**Homo sapiens CCT4 T-complex protein 1 subunit delta [P50991] (entries 1 to 275 of 1375)**

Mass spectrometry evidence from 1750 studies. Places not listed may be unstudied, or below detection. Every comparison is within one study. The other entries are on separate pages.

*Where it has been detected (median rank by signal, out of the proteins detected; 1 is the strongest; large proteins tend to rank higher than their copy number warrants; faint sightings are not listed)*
* 293T cells (Homo sapiens with Severe acute respiratory syndrome coronavirus 2)  #49 of 7600 (1 study)
* GSC456 glioblastoma stem cells  #49 of 7000 (1 study)
* oral squamous cell carcinoma  #40 of 4600 (1 study)
* OCI cells  #35 of 2900 (1 study)
* THP-1 macrophages (Homo sapiens with Vaccinia virus)  #56 of 7200 (1 study)
* T-REx-293 cells  #57 of 7100 (2 studies, 51 to 63)
* 1321N1 cells  #78 of 11000 (1 study)
* SIG-M5 cells  #64 of 5800 (1 study)
* low-grade serous ovarian cancer cells  #49 of 3400 (1 study)
* 293T cells  #62 of 5400 (2 studies, 49 to 76)
* H4 neuroglioma cells  #52 of 3500 (1 study)
* GAMG cells  #76 of 7000 (2 studies, 46 to 110)
* LS180 cells  #97 of 11000 (1 study)
* mammary epithelial and breast cancer cell lines  #62 of 4300 (1 study)
* OCI-Ly1 cells  #85 of 7900 (1 study)
* COR-L24 cells  #91 of 8500 (1 study)
* Flp-In T-REx 293 cells  #91 of 8300 (1 study)
* SaOS-2 cells  #74 of 5400 (2 studies, 37 to 110)
* KYSE-270 cells  #93 of 8300 (1 study)
* Ewing sarcoma cells  #89 of 7300 (1 study)
* HEK293A cells  #69 of 4400 (1 study)
* U1 cells (Homo sapiens with Human immunodeficiency virus 1)  #84 of 6400 (1 study)
* H1792 cells  #57 of 2900 (1 study)
* WaGa cells (Homo sapiens with Merkel cell polyomavirus)  #69 of 4200 (1 study)
* HEK293 Flp-In cells  #100 of 8400 (1 study)
* HCT116 cells  #82 of 5100 (34 studies, middle half 63 to 110)
* MD55A3 cells  #100 of 7700 (1 study)
* KBM-7 cells  #100 of 7500 (1 study)
* trophectoderm-like cells  #110 of 8600 (1 study)
* HEL92.1.7 cells  #89 of 5800 (1 study)
* MKL-1 cells (Homo sapiens with Merkel cell polyomavirus)  #73 of 3900 (1 study)
* KG-1 cells  #91 of 6000 (1 study)
* OECM-1 cells  #96 of 6700 (1 study)
* A673 cells  #90 of 5900 (2 studies, 76 to 100)
* WM239A cells  #100 of 7200 (1 study)
* DAOY cells  #92 of 5900 (2 studies, 50 to 130)
* UT-7 cells  #92 of 5900 (1 study)
* HT-1080 cells  #87 of 5000 (5 studies, 59 to 220)
* cultured cancer cells  #110 of 8300 (1 study)
* SK-HEP-1 cells  #74 of 3600 (1 study)
* NALM-6 cells  #110 of 8100 (1 study)
* WM-266-4 cells  #61 of 2500 (1 study)
* DLD-1 cells  #76 of 3800 (9 studies, middle half 73 to 130)
* iPSC-derived neural stem cells (Homo sapiens with Dengue virus)  #48 of 1500 (1 study)
* urothelial cells  #110 of 7500 (1 study)
* MKN cells  #60 of 2200 (1 study)
* iPSC-derived cardioids  #87 of 4600 (1 study)
* MOLT-4 cells  #96 of 5600 (2 studies, 58 to 140)
* urothelial cells (Homo sapiens with BK polyomavirus)  #110 of 7500 (1 study)
* Kasumi-1 cells  #88 of 4500 (3 studies, 79 to 100)
* PLB-985 cells  #100 of 5900 (1 study)
* C1R cells  #63 of 2200 (1 study)
* EOL-1 cells  #100 of 5900 (1 study)
* K562 cells  #100 of 5900 (24 studies, middle half 87 to 160)
* PSN1 cells  #130 of 8900 (1 study)
* RS4;11 cells  #100 of 5800 (1 study)
* SK-N-BE(2) cells (Homo sapiens with Human alphaherpesvirus 3)  #100 of 5600 (1 study)
* MelJuSo cells  #95 of 5000 (2 studies, 76 to 110)
* A549-ACE2 cells  #100 of 5700 (3 studies, 61 to 270)
* OCI-AML5 cells  #100 of 5900 (1 study)
* HUVEC-CS cells  #100 of 5900 (1 study)
* CHME3 cells  #83 of 3800 (1 study)
* TT cells  #120 of 8100 (1 study)
* SK-MEL-147 cells  #120 of 8000 (1 study)
* HPNE cells  #96 of 4900 (1 study)
* UM-UC-3 cells  #88 of 4100 (2 studies, 83 to 93)
* SW480 and SW620 cells  #83 of 3700 (1 study)
* HFFF2 cells (Homo sapiens with Human betaherpesvirus 5)  #110 of 6800 (1 study)
* Huh7 cells (Homo sapiens with SARS coronavirus)  #110 of 6500 (1 study)
* Flp-In 293 cells  #120 of 7700 (1 study)
* iPSC-derived neural cells  #130 of 8300 (1 study)
* PeTa cells  #84 of 3700 (1 study)
* HMy2.C1R cells  #120 of 7700 (1 study)
* fibroblasts (Homo sapiens with human cytomegalovirus)  #110 of 6600 (1 study)
* renal proximal tubular epithelial cells (Homo sapiens with BK polyomavirus)  #120 of 7500 (1 study)
* placenta barrier model  #120 of 7000 (1 study)
* ME-1 cells  #110 of 5800 (1 study)
* renal proximal tubular epithelial cells  #120 of 7500 (1 study)
* Ewing sarcoma xenograft tumors (Homo sapiens with Mus musculus)  #110 of 5600 (1 study)
* HAP1 cells  #120 of 7000 (12 studies, middle half 110 to 140)
* SCaBER cells  #110 of 5400 (1 study)
* RD cells  #130 of 7700 (2 studies, 110 to 140)
* U-937 cells  #100 of 4900 (7 studies, 64 to 450)
* A549-ACE2 cells (Homo sapiens with Severe acute respiratory syndrome coronavirus 2)  #110 of 5700 (3 studies, 73 to 290)
* iPSC-derived neural stem cells  #57 of 1500 (1 study)
* A375 cells  #110 of 5600 (16 studies, middle half 80 to 180)
* SeAx cells  #87 of 3500 (1 study)
* A431/CCKBR cells  #88 of 3500 (1 study)
* QBI-293 cells  #120 of 7000 (1 study)
* PL-21 cells  #110 of 5700 (1 study)
* SW1463 cells  #140 of 8600 (1 study)
* LNCaP-abl cells  #65 of 1900 (1 study)
* LM2 cells  #130 of 7400 (1 study)
* NT2-D1 cells  #100 of 4800 (1 study)
* MKN45 cells  #75 of 2400 (1 study)
* CD34+ hematopoietic stem/progenitor cells  #130 of 7000 (1 study)
* pancreatic cancer cells  #120 of 6300 (3 studies, 87 to 390)
* SD-1 cells  #120 of 5700 (1 study)
* A549-hACE2 cells (Homo sapiens with Severe acute respiratory syndrome coronavirus 2)  #130 of 6700 (1 study)
* SQ20B cells  #88 of 3200 (1 study)
* OV81.2 cells  #130 of 7200 (1 study)
* U251 cells  #120 of 5400 (3 studies, 57 to 180)
* A549 cells (Homo sapiens with Simian adenovirus Y25 with Severe acute respiratory syndrome coronavirus 2)  #120 of 6400 (1 study)
* THP-1 cells (Homo sapiens with Semliki Forest virus)  #110 of 4900 (1 study)
* Jurkat cells  #110 of 5000 (20 studies, middle half 82 to 150)
* SW620 cells  #110 of 5000 (6 studies, 92 to 230)
* HEK293 cells  #120 of 5300 (54 studies, middle half 72 to 160)
* NCI-H1568 cells  #140 of 7200 (1 study)
* NB4 cells  #110 of 4900 (2 studies, 92 to 130)
* lymphoma cell lines  #150 of 9100 (1 study)
* gastric cancer cell lines  #140 of 7500 (1 study)
* N/TERT keratinocytes  #110 of 4700 (1 study)
* Hep3B2.1-7 cells  #130 of 6600 (1 study)
* Expi293F cells  #95 of 3400 (1 study)
* HEK293T cells  #110 of 4700 (50 studies, middle half 77 to 140)
* iPSC-derived cardiac cells  #140 of 6800 (1 study)
* OCI-AML2 cells  #120 of 5200 (2 studies)
* HL-60 cells  #110 of 4600 (6 studies, 57 to 240)
* SK-MEL-2 cells  #130 of 6600 (1 study)
* liver sinusoidal endothelial cells  #140 of 6800 (1 study)
* tumor pericytes  #120 of 5600 (1 study)
* HCCLM3 cells  #130 of 5800 (1 study)
* H9 embryonic stem cells  #110 of 4600 (1 study)
* OKF6/TERT1 cells  #110 of 4100 (1 study)
* pancreatic duct-like organoids  #120 of 5200 (2 studies)
* C3A cells  #98 of 3400 (1 study)
* SKM-1 cells  #130 of 6000 (1 study)
* A549 cells (Homo sapiens with Influenza A virus)  #140 of 7100 (4 studies, 130 to 150)
* DKFZ-BT40 cells  #130 of 5600 (1 study)
* BLM cells  #150 of 7700 (1 study)
* iPSC-derived neurons  #140 of 6800 (6 studies, 30 to 370)
* SKOV3-IP1 cells  #140 of 6300 (1 study)
* KG-1a cells  #130 of 6000 (1 study)
* A549-hACE2 cells  #140 of 6700 (1 study)
* SET-2 cells  #130 of 5900 (1 study)
* NCI-H23 cells  #130 of 5400 (2 studies)
* HFFF-TERT fibroblasts  #140 of 6900 (2 studies, 120 to 170)
* HEK293T cells (Homo sapiens with Severe acute respiratory syndrome coronavirus 2)  #130 of 5200 (1 study)
* SF188 cells  #92 of 2800 (1 study)
* LNCaP AI cells  #140 of 6700 (1 study)
* osteosarcoma cells  #150 of 7100 (1 study)
* SNU-423 cells  #140 of 6600 (1 study)
* SK-MEL-28 cells  #150 of 7000 (2 studies, 130 to 160)
* Huh-7 Lunet cells  #92 of 2700 (1 study)
* iPSC-derived cortical neurons  #130 of 5500 (2 studies, 110 to 150)
* testis  #110 of 3900 (2 studies, 72 to 150)
* SCC13 cells  #120 of 4400 (1 study)
* Huh7 cells  #140 of 6500 (14 studies, middle half 89 to 220)
* NUGC cells  #85 of 2200 (1 study)
* HFFF-TERT fibroblasts (Homo sapiens with Vaccinia virus)  #150 of 6900 (2 studies, 130 to 170)
* HLE-B3 cells  #120 of 4600 (1 study)
* Patu-T cells  #95 of 2800 (1 study)
* JeKo-1 cells  #140 of 5500 (1 study)
* reticulocytes  #62 of 1200 (1 study)
* luminal progenitor cells  #140 of 5800 (1 study)
* MIA PaCa-2 cells  #130 of 5100 (13 studies, middle half 120 to 160)
* metastatic tumor  #83 of 2100 (1 study)
* LPS141 cells  #150 of 6600 (1 study)
* Ishikawa cells  #130 of 5400 (2 studies, 80 to 190)
* cultured breast cell line  #150 of 6900 (1 study)
* enteroids  #150 of 6300 (1 study)
* HFFF-TERT fibroblasts (Homo sapiens with Human betaherpesvirus 5)  #160 of 7000 (2 studies, 130 to 180)
* A431 cells  #150 of 6200 (4 studies, 120 to 180)
* giant cell tumor of bone cells  #160 of 7000 (1 study)
* LM3 cells  #140 of 5300 (1 study)
* stem cell-derived cardiomyocyte aggregates  #120 of 4000 (1 study)
* NCI-H838 cells  #100 of 3100 (1 study)
* OPM-2 cells  #170 of 8100 (1 study)
* hTERT RPE-1 cells  #160 of 7100 (3 studies, 150 to 170)
* RKO cells  #140 of 5200 (9 studies, middle half 120 to 180)
* SW480 cells  #160 of 6500 (9 studies, middle half 97 to 230)
* A549 cells (Homo sapiens with Human adenovirus C serotype 5)  #140 of 5600 (1 study)
* iPSC-derived cardiomyocyte differentiation culture  #130 of 4400 (1 study)
* MOLM-13 cells  #140 of 4800 (4 studies, 84 to 210)
* Huh7 cells (Homo sapiens with Severe acute respiratory syndrome coronavirus 2)  #150 of 5900 (2 studies, 91 to 210)
* MM6 cells  #150 of 5900 (1 study)
* NB1 cells  #180 of 8300 (2 studies, 160 to 200)
* ERα-CALUX cells  #140 of 4700 (1 study)
* GP2d cells  #160 of 6200 (1 study)
* HBEC3-KT cells  #140 of 4600 (1 study)
* WPMY-1 cells  #110 of 3100 (1 study)
* LUHMES cells  #140 of 4700 (2 studies)
* PANC-1 cells  #120 of 3800 (10 studies, middle half 100 to 260)
* MDA-MB-231-LM2 cells  #150 of 5600 (1 study)
* colon cancer cells  #160 of 6100 (1 study)
* SiHa cells (Homo sapiens with Human papillomavirus type 16)  #130 of 3900 (1 study)
* JJN-3 cells  #180 of 8400 (1 study)
* intestinal epithelial cell monolayers  #150 of 5500 (1 study)
* MDA-MB-415 cells  #130 of 4000 (1 study)
* HCC827 cells  #140 of 4500 (2 studies, 130 to 140)
* TIG-3 cells  #160 of 6700 (1 study)
* DKFZ-BT66 cells  #150 of 5700 (1 study)
* germinal vesicle oocytes  #160 of 6000 (1 study)
* SU.86.86 cells  #180 of 7900 (1 study)
* induced neurons  #160 of 5900 (5 studies, 130 to 300)
* induced pluripotent stem cells  #170 of 7000 (20 studies, middle half 140 to 210)
* midbrain organoids  #130 of 4400 (2 studies)
* Merkel cell carcinoma xenograft tumor (Homo sapiens with Mus musculus)  #210 of 11000 (1 study)
* SUIT-2.028 cells  #85 of 1700 (1 study)
* Caco-2 cells (Homo sapiens with Severe acute respiratory syndrome coronavirus 2)  #140 of 5100 (4 studies, 110 to 190)
* 2-cell embryo  #160 of 6100 (1 study)
* NCH82 cells  #100 of 2600 (1 study)
* kidney tubular epithelial cells  #200 of 9200 (1 study)
* PC-3 and PC-3M cells  #100 of 2600 (1 study)
* U2OS cells  #140 of 4700 (19 studies, middle half 86 to 200)
* C-28/I2 cells  #130 of 3800 (1 study)
* KM12SM cells  #170 of 6700 (1 study)
* LP-1 cells  #190 of 8100 (1 study)
* trophectoderm stem cells  #110 of 3000 (1 study)
* DU145 cells  #160 of 6200 (2 studies, 110 to 210)
* SK-BR-3 cells  #160 of 5600 (3 studies, 130 to 570)
* SUM159PT cells  #160 of 5600 (6 studies, 99 to 360)
* iPSC-derived neuronal cells  #180 of 7600 (1 study)
* NCI-H1975 cells  #160 of 5500 (2 studies, 150 to 160)
* VCaP cells  #170 of 6300 (2 studies, 160 to 170)
* 1BR3-hTERT cells  #180 of 7400 (1 study)
* KARPAS-45 cells  #120 of 3400 (1 study)
* Calu-3 cells (Homo sapiens with Severe acute respiratory syndrome coronavirus 2)  #180 of 7400 (4 studies, 140 to 220)
* iPSC-derived astrocytes (Homo sapiens with JC polyomavirus)  #180 of 7600 (1 study)
* SNU-C5 cells (Homo sapiens with Escherichia coli)  #200 of 9100 (1 study)
* lung microvascular endothelial cells  #140 of 4600 (1 study)
* NCI-H1650 cells  #120 of 3300 (1 study)
* OCI-AML3 cells  #140 of 4300 (3 studies, 140 to 210)
* A1847 cells  #140 of 4400 (1 study)
* HepAD38 cells  #140 of 4400 (1 study)
* bone marrow reticulocytes  #89 of 1700 (1 study)
* EA.hy926 cells  #190 of 7900 (2 studies, 85 to 300)
* cervical squamous cell carcinoma cells  #170 of 6300 (1 study)
* MV4-11 cells  #170 of 6300 (6 studies, 97 to 230)
* MDA-MB-468 cells  #160 of 5600 (5 studies, 110 to 190)
* TEX cells  #180 of 6800 (1 study)
* cortical plate  #110 of 2600 (1 study)
* iPSC-derived neural stem cells (Homo sapiens with Zika virus)  #84 of 1500 (1 study)
* LS174T cells  #150 of 4700 (2 studies, 130 to 170)
* trophoblast stem cells  #160 of 5200 (2 studies)
* THP-1 cells  #150 of 4400 (19 studies, middle half 110 to 210)
* Ramos cells  #150 of 4500 (5 studies, 58 to 260)
* ML-2 cells  #170 of 5800 (1 study)
* KM12C cells  #180 of 6800 (1 study)
* naive pluripotent stem cells  #150 of 4300 (1 study)
* 92-1 cells  #120 of 2900 (1 study)
* memory T cells  #170 of 5500 (1 study)
* differentiated neural progenitor cells  #170 of 5900 (1 study)
* HFF-1 cells (Homo sapiens with Human betaherpesvirus 5)  #160 of 5100 (1 study)
* brain microvascular endothelial cells  #160 of 4900 (5 studies, 140 to 340)
* ChiPS4 cells  #140 of 3900 (1 study)
* NCI-H2030 cells  #170 of 5600 (2 studies, 160 to 180)
* H1299 cells  #200 of 7300 (3 studies, 97 to 220)
* HPB-ALL cells  #130 of 3200 (1 study)
* A549 cells  #180 of 6100 (32 studies, middle half 120 to 250)
* BT-549 cells  #180 of 5900 (4 studies, 130 to 190)
* MNT-1 cells  #170 of 5800 (2 studies, 110 to 240)
* Huh1 cells  #180 of 5900 (2 studies, 130 to 220)
* hESC-derived organoids  #190 of 7200 (1 study)
* lentoid bodies  #210 of 8700 (1 study)
* iPS cells  #130 of 3400 (5 studies, 130 to 260)
* cortical organoids  #160 of 4800 (5 studies, 76 to 240)
* PC-3 cells  #180 of 5800 (10 studies, middle half 160 to 220)
* pluripotent stem cell-derived neurons  #150 of 4100 (1 study)
* OE33 cells  #160 of 4600 (2 studies, 100 to 210)
* oocytes  #100 of 1900 (1 study)
* dermal lymphatic endothelial cells  #160 of 4600 (1 study)
* A549 cells (Homo sapiens with Influenza B virus)  #170 of 5300 (1 study)
* colorectal cancer organoids  #160 of 4600 (4 studies, 91 to 410)
* BT12 cells  #120 of 2400 (1 study)
* LS1034 cells  #210 of 7900 (1 study)
* pericytes  #190 of 6500 (1 study)
* MCF10A cells  #140 of 3400 (11 studies, middle half 120 to 200)
* neural stem cells  #220 of 8400 (2 studies, 150 to 290)
* MDA-MB-436 cells  #97 of 1600 (1 study)
* embryoid bodies  #200 of 7200 (1 study)
* naive T cells  #180 of 5400 (1 study)
* Caco-2 cells  #160 of 4500 (7 studies, 100 to 510)
* low-grade serous ovarian carcinoma cell lines  #180 of 5500 (1 study)
* lymphoblastoid cells  #150 of 3600 (2 studies, 84 to 210)